Title: BTB/POZ domain-containing adapter for CUL3-mediated RhoA degradation protein 1 (KCTD13), Homo sapiens

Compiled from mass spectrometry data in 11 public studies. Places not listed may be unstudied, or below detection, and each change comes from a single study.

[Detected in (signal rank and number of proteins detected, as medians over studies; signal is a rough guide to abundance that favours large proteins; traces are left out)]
A2780 cells — #3900 of 7300 (1 study)
HFFF-TERT fibroblasts (Homo sapiens with human cytomegalovirus) — #4000 of 5800 (1 study)
HEK293T cells — #5000 of 7600 (1 study)

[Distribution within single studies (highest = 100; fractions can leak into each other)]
HCC1187 cells 100, MCF7 cells 85, HCC70 cells 68, LCC2 cells 59, down to HCC1569 cells 42
A3 cells 100, Jurkat cells 86, PF-382 cells 75, MOLT-3 cells 72, down to COG-LL-394h cells 32

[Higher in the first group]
covalent PIN1 inhibitor CL41 vs DMSO — cultured human cells — 1.3-fold (n=2)
MLN4924 (2 µM, 24 h) vs DMSO — human HEK293T cells — 2.7-fold (n=3)
MG132 (from 2 h after infection) vs no MG132, in vaccinia virus infection at 12 h — human HFFF-TERT fibroblasts — 2-fold (n=3)
differentiation for 10 days vs undifferentiated, wild type — human SH-SY5Y neuroblastoma cells — quantified only in WT differentiated 10 (n=3)

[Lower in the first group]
DMAG-17 (3 days) vs untreated — proliferative early-passage human IMR90 lung fibroblasts — quantified only in untreated (n=3)
passage 0 vs day 17 of differentiation — human induced pluripotent stem cells differentiated into keratinocytes in culture — quantified only in Day 17 (n=5)